DUF1795 domain-containing protein (PP_3107) in Pseudomonas putida

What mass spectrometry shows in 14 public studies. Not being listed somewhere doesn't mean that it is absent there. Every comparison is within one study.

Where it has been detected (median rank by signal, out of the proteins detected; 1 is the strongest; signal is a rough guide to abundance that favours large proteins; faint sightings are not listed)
cultured cells — rank 720 of 2000 (14 studies, middle half 610 to 1000)

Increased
24 h vs 8 h in deepwell plates, in Pseudomonas putida KT2440 engineered strain 2595: 1.5× (n=3)
48 h vs 8 h in deepwell plates, in Pseudomonas putida KT2440 engineered strain 2595: 2.1× (n=3)
CRISPRi of PP_0812, PP_0815 vs control strain, in Pseudomonas putida KT2440 isoprenol-producing CRISPRi strains: 2.2× (n=3)
CRISPRi of PP_0813, PP_0814, PP_1769 vs control strain, in Pseudomonas putida KT2440 isoprenol-producing CRISPRi strains: 2.3× (n=3)
30 mM NaF vs no NaF in PP_3125 deletion, in Pseudomonas putida KT2440 cells in early exponential growth: 2.2× (n=3)
0.2 mM NaF vs no NaF in crcB deletion, in Pseudomonas putida KT2440 cells in early exponential growth: 2× (n=3)

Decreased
gacA deletion vs parent strain, in engineered Pseudomonas putida KT2440 strain 2162 cells: 6× (n=4)
CRISPRi PP_0751+PP_4191 vs control strain, in Pseudomonas putida KT2440 CRISPRi strains engineered for isoprenol production: 2.3× (n=3)
acetate-evolved clone vs parental strain, both grown in 100 mM acetate, in genome-reduced Pseudomonas putida KT2440 SEM1.4 cells grown on acetate minimal medium: 11× (n=4)
gacA E197K and fabB L77P double mutant vs parental strain, both grown in 100 mM acetate, in genome-reduced Pseudomonas putida KT2440 SEM1.4 cells grown on acetate minimal medium: 8.1× (n=4)